Title: Mitochondrial inner membrane i-AAA protease supercomplex subunit YME1 (YME1) in Saccharomyces cerevisiae [P32795]

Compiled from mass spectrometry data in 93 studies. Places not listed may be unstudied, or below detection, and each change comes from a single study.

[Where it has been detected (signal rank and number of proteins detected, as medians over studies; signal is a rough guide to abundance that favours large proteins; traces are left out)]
colonies	#690 of 2500 (1 study)
meiotic cells	#780 of 2600 (1 study)
cultured cells	#1100 of 3200 (73 studies, middle half 880 to 1400)

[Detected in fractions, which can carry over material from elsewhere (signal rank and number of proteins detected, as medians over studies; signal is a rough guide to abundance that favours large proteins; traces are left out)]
cultured cells, carbonate-washed membranes	#170 of 2900 (1 study)
cultured cells, mitochondria	#210 of 2600 (7 studies, 55 to 450)
cultured cells, vacuolar membrane	#220 of 2600 (1 study)
cultured cells, ER membranes, Elo3 immunoisolation	#290 of 2100 (1 study)
cultured cells, nucleus	#430 of 3400 (2 studies, 410 to 450)
cultured cells, 3,000 g pellet	#480 of 3900 (1 study)
cultured cells, vacuoles	#380 of 2100 (1 study)
cultured cells, 1,000 g pellet	#540 of 3900 (1 study)
cultured cells, crude membranes	#530 of 3500 (1 study)
cultured cells, insoluble fraction	#500 of 3000 (2 studies, 480 to 530)
cultured cells, ER membranes, Rtn1 immunoisolation	#470 of 1600 (1 study)
cultured cells, chromatin	#980 of 4000 (1 study)
cultured cells, 6,000 g pellet	#1100 of 4000 (1 study)

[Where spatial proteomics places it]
mitochondrion	yeast cells

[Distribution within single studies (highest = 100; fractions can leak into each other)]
fractions of cultured cells: carbonate-washed membranes 100, ER membranes, Rtn1 immunoisolation 75, crude membranes 43, whole 27
fractions of cultured cells: 3,000 g pellet 100, 1,000 g pellet 78, 6,000 g pellet 30, 12,000 g pellet 1

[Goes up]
soluble fraction of Saccharomyces cerevisiae cultures | 46 °C for 30 min vs 25 °C | 2.7x (n=3)
Saccharomyces cerevisiae cells | ethanol vs glucose as carbon source, wild type | 1.7x (n=4)
whole cells of Saccharomyces cerevisiae strain BY4741 | oleate vs glucose as carbon source | 2.1x (n=4)

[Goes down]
Saccharomyces cerevisiae cells grown in synthetic complete glucose medium | ups1Δ vs wild type | 2x (n=4)
Saccharomyces cerevisiae cells | 42 °C for 60 min vs 25 °C, Hsf1-depleted Msn2/4-deleted cells | 1.9x (n=3)
Saccharomyces cerevisiae cells | 37 °C for 60 min vs 25 °C, Hsf1-depleted Msn2/4-deleted cells | 1.8x (n=3)
Saccharomyces cerevisiae cells | Hsf1 depletion with Msn2/Msn4 deletion vs wild type, at 37 °C for 60 min | 1.6x (n=3)
diploid SK1 budding yeast cells | 10 h vs 0 h in sporulation medium | 1.5x (n=3)

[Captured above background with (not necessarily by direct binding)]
anti-ALFA pull-downs from isolated mitochondria of Saccharomyces cerevisiae W303 strains | Phb1-ALFA pull-down vs untagged wild type, both treated with DSG | 17x (n=5)
cobalt-affinity pull-downs from UV-irradiated Saccharomyces cerevisiae W303 cells | His-Hsc82 pull-down vs untagged strain pull-down | 4.4x (n=3)
Protein A affinity purifications from Saccharomyces cerevisiae mitochondria | Mic60-PA pull-down vs untagged wild-type control | 8.9x (n=4)
Psd1-His containing complexes from mitochondria of Saccharomyces cerevisiae | Psd1-His vs untagged wild type | 3.7x (n=4)
anti-HA immunoprecipitates from isolated mitochondria of Saccharomyces cerevisiae | Aim11-HA pull-down vs empty vector | quantified only in Aim11-HA (n=2)

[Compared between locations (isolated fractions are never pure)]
high-speed sedimentation fractions of cross-linked lysate of Saccharomyces cerevisiae cells expressing Myc-tagged Tpk3 | pellet vs supernatant fraction, unstressed | 4.7x higher (n=3)
Saccharomyces cerevisiae cells expressing Elo3 bait grown in SCD complete medium | Elo3-isolated ER membranes vs whole cell lysate | 3.8x higher (n=3)
Saccharomyces cerevisiae cells expressing Rtn1 bait grown in SCD complete medium | Rtn1-isolated ER membranes vs whole cell lysate | 3.7x higher (n=3)